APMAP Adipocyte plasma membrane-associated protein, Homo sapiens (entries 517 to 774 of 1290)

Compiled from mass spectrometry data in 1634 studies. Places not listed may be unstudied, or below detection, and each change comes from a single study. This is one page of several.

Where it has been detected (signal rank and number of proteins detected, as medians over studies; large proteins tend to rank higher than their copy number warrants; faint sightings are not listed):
SK-N-BE(2) cells (Homo sapiens with Human alphaherpesvirus 3)  rank 910 of 5600 (1 study)
HCT116 cells  rank 870 of 5100 (34 studies, middle half 720 to 1000)
HSC-6 cells  rank 700 of 3200 (1 study)
skin fibroblasts  rank 770 of 3900 (10 studies, middle half 380 to 1100)
iPSC-derived midbrain progenitor cells  rank 1000 of 6700 (1 study)
ECRF24 cells  rank 710 of 3300 (1 study)
CD3+ T cells  rank 680 of 3100 (1 study)
skin dermal-epidermal junction  rank 370 of 920 (1 study)
occipital cortex  rank 760 of 3800 (1 study)
Ewing sarcoma xenograft tumors (Homo sapiens with Mus musculus)  rank 920 of 5600 (1 study)
mature scar  rank 460 of 1400 (1 study)
transplanted colon organoids  rank 850 of 4700 (1 study)
SW480 and SW620 cells  rank 750 of 3700 (1 study)
MM6 cells  rank 960 of 5900 (1 study)
BT-20 cells  rank 970 of 6000 (2 studies, 880 to 1100)
HFFF-TERT fibroblasts  rank 1000 of 6900 (2 studies, 780 to 1300)
AC16 cells  rank 1000 of 6500 (2 studies, 510 to 1500)
143B cells  rank 840 of 4500 (1 study)
intestinal organoid monolayers (Homo sapiens with microbial community)  rank 1000 of 6300 (1 study)
DLD-1 cells  rank 820 of 4200 (8 studies, middle half 710 to 1200)
pancreatic islets  rank 860 of 4700 (3 studies, 620 to 930)
cerebellar cortex  rank 490 of 1500 (1 study)
triple-negative breast cancer cells  rank 600 of 2300 (1 study)
lung  rank 700 of 3100 (11 studies, middle half 350 to 840)
Huh7 cells (Homo sapiens with Dengue virus)  rank 540 of 1800 (1 study)
inner annulus fibrosus  rank 390 of 970 (1 study)
N/TERT keratinocytes  rank 860 of 4700 (1 study)
honeycomb cyst airway  rank 750 of 3500 (1 study)
Kasumi-1 cells  rank 920 of 5200 (2 studies, 640 to 1200)
mitral valve  rank 690 of 3000 (1 study)
RPTEC/TERT1 cells  rank 730 of 3300 (2 studies, 630 to 840)
blood serum  rank 270 of 450 (15 studies, middle half 220 to 300)
92-1 cells  rank 690 of 2900 (1 study)
hippocampal graft (Homo sapiens with Mus musculus)  rank 1100 of 7600 (1 study)
head and neck squamous cell carcinoma tumor  rank 1200 of 9200 (1 study)
SaOS-2 cells  rank 940 of 5400 (2 studies, 160 to 1700)
SK-HEP-1 cells  rank 780 of 3600 (1 study)
UPMM3 cells  rank 730 of 3200 (1 study)
mammary gland  rank 400 of 950 (1 study)
skin-derived mast cells  rank 830 of 4100 (1 study)
iPSC-derived skeletal muscle cells  rank 440 of 1200 (1 study)
A1847 cells  rank 860 of 4400 (1 study)
OCI-AML2 cells  rank 940 of 5200 (2 studies, 650 to 1200)
MCF7-TR cells  rank 470 of 1300 (1 study)
HaCaT cells (Homo sapiens with Human alphaherpesvirus 1)  rank 1000 of 5800 (1 study)
pheochromocytoma cells  rank 790 of 3600 (1 study)
MDA-MB-468 cells  rank 980 of 5600 (5 studies, 810 to 1700)
HMC3 cells  rank 1200 of 8100 (2 studies, 760 to 1600)
HEK293 cells  rank 980 of 5500 (51 studies, middle half 650 to 1300)
pluripotent stem cell-derived neurons  rank 840 of 4100 (1 study)
ES-2 cells  rank 920 of 4800 (1 study)
LN-18 cells  rank 630 of 2300 (1 study)
MM.1S cells  rank 1000 of 5600 (8 studies, middle half 840 to 1500)
glomeruli  rank 830 of 3800 (2 studies, 740 to 920)
dental plaque (microbial community with Homo sapiens)  rank 660 of 2500 (1 study)
Burkitt lymphoma tumor  rank 930 of 4900 (1 study)
H4 neuroglioma cells  rank 790 of 3500 (1 study)
HEK293T cells  rank 980 of 5400 (44 studies, middle half 830 to 1100)
meninges  rank 710 of 2800 (2 studies, 700 to 710)
frontal cortex  rank 810 of 3700 (5 studies, 630 to 1900)
esophagus  rank 910 of 4600 (4 studies, 340 to 2200)
naive T cells  rank 990 of 5400 (1 study)
iPSC-derived cardiomyocytes  rank 920 of 4600 (8 studies, middle half 740 to 1100)
SKOV3-IP1 cells  rank 1100 of 6300 (1 study)
uterine fluid  rank 660 of 2400 (1 study)
DAOY cells  rank 1000 of 5900 (2 studies, 710 to 1400)
HMy2.C1R cells  rank 1200 of 7700 (1 study)
melanoma tumor  rank 710 of 2700 (1 study)
JJN-3 cells  rank 1200 of 8400 (1 study)
MOLM-13 cells  rank 940 of 4800 (4 studies, 600 to 1800)
Mono-Mac-6 cells  rank 1100 of 6000 (1 study)
fibroblasts (Homo sapiens with Murine respirovirus)  rank 1200 of 7300 (1 study)
JSQ-3 cells  rank 780 of 3300 (1 study)
cartilage chondrocytes  rank 760 of 3100 (1 study)
tumor-associated macrophages  rank 930 of 4700 (2 studies, 310 to 1600)
IMR-90 cells  rank 1200 of 7500 (1 study)
colon mucosa  rank 840 of 3700 (4 studies, 520 to 1100)
SNU-C5 cells (Homo sapiens with Escherichia coli)  rank 1300 of 9100 (1 study)
dermis  rank 690 of 2500 (2 studies, 230 to 1100)
H1299 cells  rank 1200 of 7300 (3 studies, 1100 to 1200)
HFFF-TERT fibroblasts (Homo sapiens with human cytomegalovirus)  rank 1000 of 5800 (1 study)
MRC-5 cells  rank 820 of 3500 (3 studies, 630 to 1100)
monocyte-derived dendritic cells  rank 640 of 2100 (1 study)
Huh7 cells (Homo sapiens with Zika virus)  rank 590 of 1800 (1 study)
ascending colon  rank 660 of 2300 (1 study)
EOL-1 cells  rank 1100 of 5900 (1 study)
breast lobules  rank 420 of 900 (1 study)
BJ fibroblasts  rank 690 of 2500 (1 study)
EGI-1 cells  rank 1100 of 5800 (1 study)
parietal cortex  rank 850 of 3700 (1 study)
SCC13 cells  rank 920 of 4400 (1 study)
U1 cells (Homo sapiens with Human immunodeficiency virus 1)  rank 1100 of 6400 (1 study)
BE(2)-C cells  rank 1000 of 5400 (2 studies, 780 to 1300)
MO3.13 cells  rank 700 of 2400 (2 studies, 640 to 760)
synovial fibroblasts  rank 900 of 4100 (2 studies, 620 to 1200)
Huh7 xenograft tumor (Homo sapiens with Mus musculus)  rank 940 of 4400 (1 study)
kidney  rank 800 of 3200 (7 studies, 480 to 1100)
induced regulatory T cells  rank 840 of 3500 (1 study)
saliva  rank 450 of 980 (2 studies, 410 to 480)
epidermis  rank 650 of 2100 (4 studies, 380 to 1100)
SNU-C5 cells  rank 1300 of 8000 (1 study)
epithelium overlying fibroblastic foci  rank 720 of 2500 (1 study)
right ventricle myocardium  rank 730 of 2600 (1 study)
abdominal aorta  rank 350 of 600 (1 study)
BT-474 cells  rank 1100 of 5800 (4 studies, 370 to 2500)
UPMD2 cells  rank 810 of 3200 (1 study)
Expi293F cells  rank 840 of 3400 (1 study)
oral squamous cell carcinoma  rank 970 of 4600 (1 study)
synovial fluid  rank 320 of 490 (1 study)
Calu-3 cells (Homo sapiens with Severe acute respiratory syndrome coronavirus 2)  rank 1200 of 7400 (4 studies, 680 to 1500)
VCaP cells  rank 1100 of 6300 (2 studies)
fibroblastic foci  rank 650 of 2000 (2 studies, 560 to 730)
OPM-2 cells  rank 1300 of 8100 (1 study)
KURAMOCHI cells  rank 1000 of 5100 (1 study)
epidermal keratinocytes  rank 790 of 2900 (3 studies, 560 to 1000)
epidermis of skin equivalent  rank 880 of 3700 (1 study)
umbilical cord blood  rank 680 of 2200 (1 study)
CFPAC-1 cells  rank 680 of 2200 (2 studies, 610 to 760)
OKF6/TERT1 cells  rank 940 of 4100 (1 study)
HFFF-TERT fibroblasts (Homo sapiens with Human betaherpesvirus 5)  rank 1200 of 7000 (2 studies, 1100 to 1400)
aortic smooth muscle cells  rank 1100 of 5300 (1 study)
LM3 cells  rank 1100 of 5300 (1 study)
red blood cells  rank 350 of 550 (1 study)
HEK293 Flp-In cells  rank 1400 of 8400 (1 study)
left atrium  rank 1100 of 5300 (1 study)
Jurkat cells  rank 1200 of 6300 (16 studies, middle half 1000 to 1800)
low-grade serous ovarian carcinoma cell lines  rank 1100 of 5500 (1 study)
PL-21 cells  rank 1100 of 5700 (1 study)
stratum corneum  rank 880 of 3500 (1 study)
Panc 10.05 cells  rank 1100 of 5500 (1 study)
BJ-5ta cells  rank 1200 of 6400 (1 study)
neuroblastoma cells  rank 920 of 3800 (1 study)
A-498 cells  rank 1100 of 5300 (2 studies)
white matter  rank 760 of 2600 (5 studies, 560 to 930)
Mast97 cells  rank 1400 of 8700 (1 study)
SeAx cells  rank 890 of 3500 (1 study)
Caco-2 cells (Homo sapiens with Severe acute respiratory syndrome coronavirus 2)  rank 1100 of 5100 (4 studies, 450 to 1400)
interventricular septum  rank 1100 of 5400 (1 study)
wound fluid  rank 420 of 750 (1 study)
NALM-6 cells  rank 1400 of 8100 (1 study)
1BR3-hTERT cells  rank 1300 of 7400 (1 study)
trophectoderm-like cells  rank 1400 of 8600 (1 study)
SK-N-SH cells (Homo sapiens with Severe acute respiratory syndrome coronavirus 2)  rank 1000 of 4600 (1 study)
retina  rank 980 of 4100 (2 studies, 880 to 1100)
ileum  rank 910 of 3500 (1 study)
RPE1 cells  rank 850 of 3000 (5 studies, 530 to 1300)
platelets  rank 890 of 3300 (6 studies, 260 to 1300)
hTERT RPE-1 cells  rank 1300 of 7100 (3 studies, 820 to 1500)
SK-N-BE(2)-C cells  rank 1100 of 4700 (1 study)
thymus  rank 860 of 3100 (1 study)
SKM-1 cells  rank 1200 of 6000 (1 study)
MUTZ-3 cells  rank 1000 of 4200 (1 study)
KG-1a cells  rank 1200 of 6000 (1 study)
SK-OV-3 cells  rank 1000 of 4400 (4 studies, 810 to 1500)
pluripotent stem cells  rank 1200 of 5600 (1 study)
BT40 cells  rank 1100 of 4600 (1 study)
THP-1 cells  rank 1100 of 4400 (19 studies, middle half 920 to 1400)
medulla oblongata  rank 850 of 2900 (1 study)
IMR-32 cells  rank 890 of 3200 (1 study)
Flp-In T-REx 293 cells  rank 1400 of 8300 (1 study)
alveolar type 2 epithelial cells  rank 810 of 2600 (1 study)
middle temporal gyrus  rank 910 of 3200 (1 study)
LNCaP-abl cells  rank 690 of 1900 (1 study)
kidney organoids  rank 990 of 3800 (2 studies, 720 to 1300)
Hs 766T cells  rank 780 of 2400 (2 studies, 600 to 960)
iPS cells  rank 990 of 3800 (4 studies, 810 to 1100)
LNCaP AI cells  rank 1300 of 6700 (1 study)
tonsil  rank 960 of 3600 (2 studies, 900 to 1000)
lung microvascular endothelial cells  rank 1100 of 4600 (1 study)
metastatic tumor  rank 730 of 2100 (1 study)
carotid artery  rank 750 of 2200 (1 study)
Huh7 cells (Homo sapiens with Poliovirus)  rank 680 of 1800 (1 study)
HAP1 cells  rank 1400 of 7000 (12 studies, middle half 980 to 1600)
PL45 cells  rank 810 of 2500 (1 study)
OVCAR-8 cells  rank 1300 of 6000 (3 studies, 760 to 1500)
right atrium  rank 1200 of 5200 (2 studies, 1100 to 1300)
cardiac organoids  rank 1200 of 5200 (2 studies, 840 to 1500)
prostate  rank 830 of 2500 (3 studies, 490 to 850)
THP-1 macrophages (Homo sapiens with Vaccinia virus)  rank 1400 of 7200 (1 study)
spleen  rank 940 of 3200 (1 study)
Capan-2 cells  rank 810 of 2400 (3 studies, 150 to 830)
HEL cells  rank 1200 of 5500 (1 study)
Hep3B2.1-7 cells  rank 1300 of 6600 (1 study)
chronic lymphocytic leukemia cells  rank 1000 of 3800 (3 studies, 660 to 1100)
teratoma  rank 970 of 3400 (1 study)
UT-7 cells  rank 1300 of 5900 (1 study)
RMG-1 cells  rank 840 of 2500 (1 study)
sensorimotor cortex  rank 950 of 3200 (1 study)
amygdala  rank 700 of 1700 (1 study)
glioblastoma tumor  rank 940 of 3100 (1 study)
HaCaT cells  rank 810 of 2300 (10 studies, middle half 600 to 1000)
appendix  rank 760 of 2000 (1 study)
kidney tubulointerstitium  rank 1400 of 6800 (1 study)
MAST109 cells  rank 1600 of 8700 (1 study)
KG-1 cells  rank 1300 of 6000 (1 study)
UMRC-2 cells  rank 840 of 2400 (1 study)
exocrine pancreas parenchyma  rank 860 of 2500 (1 study)
MEG-01 cells  rank 1500 of 7300 (2 studies, 1300 to 1600)
organotypic epidermis  rank 1400 of 6700 (1 study)
activated CD4+ T cells  rank 1000 of 3400 (1 study)
frontal lobe  rank 950 of 3000 (1 study)
KCNR cells  rank 1600 of 8700 (1 study)
kidney tubules  rank 1200 of 5000 (1 study)
KM12 cells  rank 1300 of 5500 (2 studies, 1000 to 1600)
VL-17A cells  rank 1400 of 6100 (1 study)
naive B cells  rank 1000 of 3300 (2 studies, 800 to 1200)
stem cell-derived cerebral organoids  rank 1300 of 5600 (1 study)
glomerulus  rank 760 of 1800 (5 studies, 380 to 990)
heart  rank 1200 of 4200 (3 studies, 910 to 1200)
THP-1 macrophages  rank 1200 of 4800 (8 studies, middle half 770 to 1800)
bone marrow plasma cells  rank 1300 of 4900 (2 studies, 810 to 1700)
conventional CD4+ T cells  rank 970 of 3000 (1 study)
adrenal medulla  rank 880 of 2400 (1 study)
CD34+ hematopoietic stem/progenitor cells  rank 1500 of 7000 (1 study)
infrarenal aorta  rank 870 of 2300 (1 study)
mesenchymal stem cells  rank 1200 of 4800 (4 studies, 220 to 2100)
NUGC cells  rank 850 of 2200 (1 study)
colon submucosa/wall  rank 990 of 3000 (1 study)
left ventricle myocardium  rank 950 of 2700 (2 studies, 800 to 1100)
Flp-In 293 cells  rank 1600 of 7700 (1 study)
A2780 cells  rank 1600 of 7300 (3 studies, 940 to 1900)
colon cancer cells  rank 1400 of 6100 (1 study)
dorsolateral prefrontal cortex  rank 970 of 2800 (1 study)
bone marrow mesenchymal progenitor cells  rank 1100 of 3500 (1 study)
breast cell lines  rank 890 of 2300 (1 study)
proximal colon  rank 720 of 1600 (1 study)
infected red blood cells (Plasmodium falciparum with Homo sapiens)  rank 800 of 1900 (1 study)
dental pulp stem cells  rank 1200 of 4400 (1 study)
HCT-15 cells  rank 1400 of 5900 (2 studies, 820 to 2000)
U-87 MG cells  rank 1300 of 5200 (4 studies, 820 to 1900)
CHME3 cells  rank 1100 of 3800 (1 study)
imBMEP-A cells  rank 1100 of 3500 (1 study)
Caki-1 cells  rank 980 of 2800 (2 studies, 550 to 1400)
iPSC-derived cardiomyocyte differentiation culture  rank 1200 of 4400 (1 study)
ovarian clear cell carcinoma cells  rank 1500 of 6100 (1 study)
H460 cells  rank 1300 of 4800 (2 studies, 520 to 2100)
muscle-tendon tissue  rank 1000 of 3000 (1 study)
distal colon  rank 740 of 1600 (1 study)
regulatory T cells  rank 1000 of 3100 (1 study)
SIG-M5 cells  rank 1400 of 5800 (1 study)
fibroblasts (Homo sapiens with human cytomegalovirus)  rank 1500 of 6600 (1 study)
HPDE cells  rank 960 of 2500 (1 study)
kidney cortex  rank 1300 of 4600 (2 studies, 1100 to 1500)
embryoid bodies  rank 1600 of 7200 (1 study)
SD-1 cells  rank 1400 of 5700 (1 study)
small airway  rank 980 of 2600 (1 study)
RS4;11 cells  rank 1500 of 5800 (1 study)
B-ALL cells  rank 820 of 1800 (1 study)
RT-112 cells  rank 980 of 2600 (2 studies, 850 to 1100)
heart left ventricle  rank 1600 of 6800 (2 studies, 1100 to 2100)
seminal vesicle  rank 830 of 1800 (1 study)
SiHa cells (Homo sapiens with Human papillomavirus type 16)  rank 1200 of 3900 (1 study)
OCI-AML5 cells  rank 1500 of 5900 (1 study)
motor cortex  rank 1100 of 3000 (1 study)
22Rv1 cells  rank 1400 of 5100 (8 studies, middle half 1000 to 2000)
NCM460 cells  rank 720 of 1300 (1 study)
Hs68 cells  rank 660 of 1200 (1 study)
HPAC cells  rank 960 of 2400 (3 studies, 800 to 1100)